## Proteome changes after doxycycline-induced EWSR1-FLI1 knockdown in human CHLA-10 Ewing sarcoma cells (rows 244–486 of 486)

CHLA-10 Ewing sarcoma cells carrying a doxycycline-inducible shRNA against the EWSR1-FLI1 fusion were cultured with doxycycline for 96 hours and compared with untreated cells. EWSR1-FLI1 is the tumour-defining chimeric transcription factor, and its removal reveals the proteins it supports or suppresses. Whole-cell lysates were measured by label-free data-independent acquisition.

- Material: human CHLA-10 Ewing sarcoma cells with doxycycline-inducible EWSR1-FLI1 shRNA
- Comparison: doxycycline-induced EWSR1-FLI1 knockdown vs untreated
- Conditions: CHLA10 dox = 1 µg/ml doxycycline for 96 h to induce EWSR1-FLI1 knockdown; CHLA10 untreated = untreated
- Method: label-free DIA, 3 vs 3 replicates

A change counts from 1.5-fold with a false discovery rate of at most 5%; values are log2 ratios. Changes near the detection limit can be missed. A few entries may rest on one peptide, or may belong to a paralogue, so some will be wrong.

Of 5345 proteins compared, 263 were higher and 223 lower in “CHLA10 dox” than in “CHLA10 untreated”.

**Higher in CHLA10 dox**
DPYSL3: +0.9, 3/3 agree; RIPOR1: +0.9, 3/3 agree; EML1: +0.9, 3/3 agree; MAB21L4: +0.9, 3/3 agree; KIAA1217: +0.9, 3/3 agree; IRF2BPL: +0.9, 3/3 agree; LIPA: +0.9, 3/3 agree; RAI14: +0.9, 3/3 agree; NFIB: +0.8, 3/3 agree; HNRNPA0: +0.8, 3/3 agree; ATP2B3: +0.8, 3/3 agree; GNG2: +0.8, 3/3 agree; SMAD3: +0.8, 3/3 agree; MEST: +0.8, 3/3 agree; ARHGEF12: +0.8, 3/3 agree; PBXIP1: +0.8, 3/3 agree.
ARHGEF17: +0.8, 3/3 agree; BDH2: +0.8, 3/3 agree; TLE5: +0.8, 3/3 agree; EFNB1: +0.8, 3/3 agree; ARHGAP8: +0.8, 3/3 agree; DDAH1: +0.8, 3/3 agree; INTS15: +0.8, 3/3 agree; MEMO1: +0.8, 3/3 agree; EPDR1: +0.8, 3/3 agree; ITGA6: +0.8, 3/3 agree; SLC6A9: +0.8, 3/3 agree; TPM2: +0.8, 3/3 agree; WASF1: +0.8, 3/3 agree; CAMK4: +0.8, 3/3 agree; MAP2: +0.8, 3/3 agree; DYNC2H1: +0.8, 3/3 agree.
PTGS1: +0.8, 3/3 agree; HKDC1: +0.8, 3/3 agree; OGA: +0.8, 3/3 agree; PODN: +0.7, 3/3 agree; FBLN1: +0.7, 3/3 agree; GKAP1: +0.7, 3/3 agree; PAG1: +0.7, 3/3 agree; INA: +0.7, 3/3 agree; SNAP23: +0.7, 3/3 agree; MAP4K2: +0.7, 3/3 agree; FKBP9: +0.7, 3/3 agree; DOCK5: +0.7, 3/3 agree; RPS6KA5: +0.7, 3/3 agree; DDAH2: +0.7, 3/3 agree; NXT1: +0.7, 3/3 agree; SLC48A1: +0.7, 3/3 agree.
CASTOR2: +0.7, 3/3 agree; TST: +0.7, 3/3 agree; CLU: +0.7, 3/3 agree; PIP4P2: +0.7, 3/3 agree; SMIM7: +0.7, 3/3 agree; TENT4B: +0.7, 3/3 agree; DDX47: +0.7, 3/3 agree; FBXO30: +0.7, 3/3 agree; STK11IP: +0.7, 3/3 agree; MTFP1: +0.7, 3/3 agree; CD109: +0.7, 3/3 agree; NCOA6: +0.7, 3/3 agree; CPB2: +0.7, 3/3 agree; USP28: +0.7, 3/3 agree; EPHA3: +0.7, 3/3 agree; PCDH7: +0.7, 3/3 agree.
RAB22A: +0.7, 3/3 agree; PLGRKT: +0.7, 3/3 agree; SGTB: +0.7, 3/3 agree; ALCAM: +0.7, 3/3 agree; TUBGCP3: +0.7, 3/3 agree; FOXO3: +0.7, 3/3 agree; GLMP: +0.7, 3/3 agree; PPP1R2: +0.7, 3/3 agree; ACP2: +0.7, 3/3 agree; MICU1: +0.7, 3/3 agree; WASL: +0.7, 3/3 agree; SAMD11: +0.7, 3/3 agree; SLC44A1: +0.7, 3/3 agree; PIK3AP1: +0.7, 3/3 agree; CTH: +0.7, 3/3 agree; TUSC1: +0.7, 3/3 agree.
GNS: +0.7, 3/3 agree; PLBD2: +0.7, 3/3 agree; AAK1: +0.7, 3/3 agree; TPP1: +0.7, 3/3 agree; ANXA1: +0.7, 3/3 agree; ZNF618: +0.7, 3/3 agree; TMEM35A: +0.7, 3/3 agree; PLD3: +0.7, 3/3 agree; GFM2: +0.7, 3/3 agree; SEPTIN10: +0.7, 3/3 agree; NCOR2: +0.6, 3/3 agree; YIPF6: +0.6, 3/3 agree; SIX5: +0.6, 3/3 agree; VCL: +0.6, 3/3 agree; INPPL1: +0.6, 3/3 agree; PIP4K2A: +0.6, 3/3 agree.
PEX10: +0.6, 3/3 agree; PCCA: +0.6, 3/3 agree; PIK3C2B: +0.6, 3/3 agree; PRNP: +0.6, 3/3 agree; YPEL5: +0.6, 3/3 agree; TGFBI: +0.6, 3/3 agree; EPHX1: +0.6, 3/3 agree; CEP350: +0.6, 3/3 agree; TTYH3: +0.6, 3/3 agree; CYP20A1: +0.6, 3/3 agree; SLC44A2: +0.6, 3/3 agree; SMAP2: +0.6, 3/3 agree; SPECC1: +0.6, 3/3 agree; CAMK2D: +0.6, 3/3 agree; HSDL1: +0.6, 3/3 agree; NCSTN: +0.6, 3/3 agree.
TM9SF1: +0.6, 3/3 agree; GLUL: +0.6, 3/3 agree; CD276: +0.6, 3/3 agree; LNPK: +0.6, 3/3 agree; SEPTIN2: +0.6, 3/3 agree; GALNT2: +0.6, 3/3 agree; ABCF1: +0.6, 3/3 agree; ROBO1: +0.6, 3/3 agree; QARS1: +0.6, 3/3 agree; IQCA1L: +0.6, 3/3 agree; RNF130: +0.6, 3/3 agree; DNAH9: +0.6, 3/3 agree; TACC2: +0.6, 3/3 agree; TJAP1: +0.6, 3/3 agree; JPT1: +0.6, 3/3 agree; BTAF1: +0.6, 3/3 agree.
OSBP2: +0.6, 3/3 agree; AACS: +0.6, 3/3 agree; PTPN23: +0.6, 3/3 agree; LAMP1: +0.6, 3/3 agree; PIEZO1: +0.6, 3/3 agree; GMIP: +0.6, 3/3 agree; ABCC1: +0.6, 3/3 agree; ANKLE2: +0.6, 3/3 agree; FN1: +0.6, 3/3 agree; PON2: +0.6, 3/3 agree; SAMD9: +0.6, 3/3 agree; PARVA: +0.6, 3/3 agree; YES1: +0.6, 3/3 agree.

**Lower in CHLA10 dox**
WIPF2: -0.8, 3/3 agree; CHPF: -0.8, 3/3 agree; CCDC86: -0.8, 3/3 agree; PLXDC2: -0.8, 3/3 agree; PALB2: -0.8, 3/3 agree; RNF114: -0.8, 3/3 agree; CDCA8: -0.8, 3/3 agree; GNL2: -0.7, 3/3 agree; IMPDH2: -0.7, 3/3 agree; MVB12A: -0.7, 3/3 agree; PRKAB2: -0.7, 3/3 agree; PNO1: -0.7, 3/3 agree; MYO1D: -0.7, 3/3 agree; POLR3A: -0.7, 3/3 agree.
ANLN: -0.7, 3/3 agree; PFKP: -0.7, 3/3 agree; TUBG1: -0.7, 3/3 agree; PPAN: -0.7, 3/3 agree; ABCB11: -0.7, 3/3 agree; PLEKHA2: -0.7, 3/3 agree; MED14: -0.7, 3/3 agree; DMAC1: -0.7, 3/3 agree; DTNBP1: -0.7, 3/3 agree; HECTD4: -0.7, 3/3 agree; EVC: -0.7, 3/3 agree; CD9: -0.7, 3/3 agree; TSPAN13: -0.7, 3/3 agree; KIFC1: -0.7, 3/3 agree.
ADO: -0.7, 3/3 agree; ZNF598: -0.7, 3/3 agree; ACTR1B: -0.7, 3/3 agree; ZNF593: -0.7, 3/3 agree; RPS29: -0.7, 3/3 agree; GOLGA2: -0.7, 3/3 agree; PDCL3: -0.7, 3/3 agree; GFPT1: -0.7, 3/3 agree; EIF5: -0.7, 3/3 agree; BOLA2: -0.7, 3/3 agree; OGFOD1: -0.7, 3/3 agree; SQLE: -0.7, 3/3 agree; FOXK2: -0.7, 3/3 agree; RRP9: -0.7, 3/3 agree.
AK6: -0.7, 3/3 agree; RHOBTB3: -0.7, 3/3 agree; IPO13: -0.7, 3/3 agree; CPOX: -0.7, 3/3 agree; KIF11: -0.7, 3/3 agree; LEPROTL1: -0.7, 3/3 agree; SCAMP2: -0.7, 3/3 agree; RUNX3: -0.7, 3/3 agree; TMA16: -0.7, 3/3 agree; NUFIP2: -0.7, 3/3 agree; SORD: -0.7, 3/3 agree; SLC30A7: -0.7, 3/3 agree; POLR3E: -0.7, 3/3 agree; TMEM33: -0.7, 3/3 agree.
RIOK2: -0.7, 3/3 agree; TMEM161A: -0.7, 3/3 agree; SALL2: -0.7, 3/3 agree; DYNLL2: -0.7, 3/3 agree; TNRC6B: -0.7, 3/3 agree; IL1RAP: -0.7, 3/3 agree; CFL2: -0.6, 3/3 agree; CTSL: -0.6, 3/3 agree; FADD: -0.6, 3/3 agree; GRK5: -0.6, 3/3 agree; SNRPF: -0.6, 3/3 agree; TBR1: -0.6, 3/3 agree; YWHAH: -0.6, 3/3 agree; SLC1A5: -0.6, 3/3 agree.
SRPK2: -0.6, 3/3 agree; CPNE4: -0.6, 3/3 agree; ARHGEF6: -0.6, 3/3 agree; PIBF1: -0.6, 3/3 agree; HLA-A: -0.6, 3/3 agree; GEMIN8: -0.6, 3/3 agree; MARK3: -0.6, 3/3 agree; CAD: -0.6, 3/3 agree; TGFBR1: -0.6, 3/3 agree; ATAD2: -0.6, 3/3 agree; PRPS1: -0.6, 3/3 agree; TLR2: -0.6, 3/3 agree; KGD4: -0.6, 3/3 agree; SPOUT1: -0.6, 3/3 agree.
NCAPD2: -0.6, 3/3 agree; NEDD4L: -0.6, 3/3 agree; TRIM56: -0.6, 3/3 agree; EIF3C: -0.6, 3/3 agree; TIMM17A: -0.6, 3/3 agree; PDCD2L: -0.6, 3/3 agree; S100A11: -0.6, 3/3 agree; RAB3A: -0.6, 3/3 agree; AVL9: -0.6, 3/3 agree; BYSL: -0.6, 3/3 agree; DPY19L1: -0.6, 3/3 agree; HSPA12A: -0.6, 3/3 agree; SPC25: -0.6, 3/3 agree; PKNOX1: -0.6, 3/3 agree.
PFN2: -0.6, 3/3 agree; TRIP13: -0.6, 3/3 agree; SRP68: -0.6, 3/3 agree; CCND1: -0.6, 3/3 agree.